**Chlorocebus sabaeus SRM Spermidine synthase**

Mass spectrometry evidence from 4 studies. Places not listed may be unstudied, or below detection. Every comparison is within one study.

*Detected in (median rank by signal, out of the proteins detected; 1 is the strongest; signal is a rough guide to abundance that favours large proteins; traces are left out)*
- COS-7 cells	no. 1200 of 7900 (1 study)
- Vero E6 cells	no. 1200 of 5100 (2 studies, 660 to 1800)
- Vero E6 cells (Chlorocebus sabaeus with Severe acute respiratory syndrome coronavirus 2)	no. 1700 of 4400 (3 studies, 1400 to 2300)